Vitis vinifera Cytochrome c domain-containing protein (VIT_09s0002g05950)

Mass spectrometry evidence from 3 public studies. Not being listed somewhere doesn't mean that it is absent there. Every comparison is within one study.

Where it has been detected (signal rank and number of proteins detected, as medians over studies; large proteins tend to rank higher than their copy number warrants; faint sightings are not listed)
- leaf petiole: #530 of 3900 (1 study)
- leaf (Vitis vinifera with Grapevine red blotch virus): #520 of 3000 (1 study)
- leaf: #550 of 2900 (1 study)
- leaf petiole (Vitis vinifera with Grapevine red blotch virus): #650 of 4000 (1 study)
- berry skin (Vitis vinifera with Vitis labrusca): #320 of 820 (1 study)
- young leaf: #650 of 2400 (1 study)
- young leaf (Vitis vinifera with Grapevine red blotch virus): #720 of 2400 (1 study)
- berry skin (Vitis vinifera with Vitis berlandieri with Vitis riparia): #700 of 1000 (1 study)
- berry mesocarp: #830 of 1400 (1 study)

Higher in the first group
- veraison vs pre-veraison [berry mesocarp of Niagara Rosada grapevine]: 7-fold (n=3)
- post-veraison vs pre-veraison [berry mesocarp of Niagara Rosada grapevine]: 5.9-fold (n=3)